**znf185 – zinc finger protein 185 isoform X10 in Xenopus tropicalis**

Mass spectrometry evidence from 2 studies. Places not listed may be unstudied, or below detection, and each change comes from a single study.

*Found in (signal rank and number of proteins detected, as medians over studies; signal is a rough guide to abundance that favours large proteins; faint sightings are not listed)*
stratum corneum — rank 23 of 290 (1 study)
toe tip with claw — rank 630 of 2100 (1 study)
toe tip — rank 920 of 2300 (1 study)

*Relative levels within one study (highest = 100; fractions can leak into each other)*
toe tip with claw 100, toe tip 34, back skin 13

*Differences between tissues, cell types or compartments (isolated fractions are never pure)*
Xenopus tropicalis; clawless outer toe tips vs back skin: 2.6x higher (n=3)
Xenopus tropicalis; clawed inner toe tips vs back skin: 7.7x higher (n=3)